**RAB5B (RAB5B, member RAS onco family), Equus caballus**

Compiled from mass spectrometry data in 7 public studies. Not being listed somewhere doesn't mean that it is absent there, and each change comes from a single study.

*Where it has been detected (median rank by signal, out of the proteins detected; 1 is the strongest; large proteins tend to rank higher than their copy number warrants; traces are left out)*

- right ventricle	rank 860 of 4600 (1 study)
- left atrium	rank 790 of 3800 (2 studies, 730 to 850)
- right atrium	rank 840 of 3900 (2 studies, 810 to 880)
- superficial digital flexor tendon	rank 1000 of 4600 (1 study)
- common digital extensor tendon	rank 1000 of 3800 (1 study)
- left ventricle	rank 980 of 3600 (2 studies, 700 to 1300)
- deep digital flexor tendon	rank 1100 of 3900 (1 study)
- dental pulp	rank 610 of 880 (1 study)
- endometrium	rank 1200 of 2000 (1 study)
- articular cartilage	rank 1700 of 3000 (1 study)
- myofibroblasts	rank 2100 of 3200 (1 study)